## calu-2 CALUmenin (Calcium-binding protein) homolog, Caenorhabditis elegans

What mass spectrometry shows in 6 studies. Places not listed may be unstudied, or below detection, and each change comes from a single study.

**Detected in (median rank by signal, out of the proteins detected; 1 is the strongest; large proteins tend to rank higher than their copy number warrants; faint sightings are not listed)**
* whole organism [rank 2500 of 4800 (4 studies, 2100 to 3300)]
* whole animal [rank 4000 of 6000 (1 study)]

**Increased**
* day 5 vs day 1 of adulthood, wild type — whole adult C. elegans worms — 3.5x (n=4)